PDZ and LIM domain protein 7 (pdlim7) in Danio rerio

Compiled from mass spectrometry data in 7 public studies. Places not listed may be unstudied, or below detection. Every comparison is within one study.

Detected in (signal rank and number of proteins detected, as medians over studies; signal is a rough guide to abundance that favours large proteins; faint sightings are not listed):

  larval trunk: no. 430 of 5700 (1 study)
  embryo: no. 480 of 4600 (2 studies, 200 to 760)
  PAC2 cells: no. 560 of 6400 (1 study)
  larva: no. 820 of 3700 (2 studies, 510 to 1100)
  atrium: no. 1300 of 5300 (1 study)
  ventricle: no. 2000 of 5000 (1 study)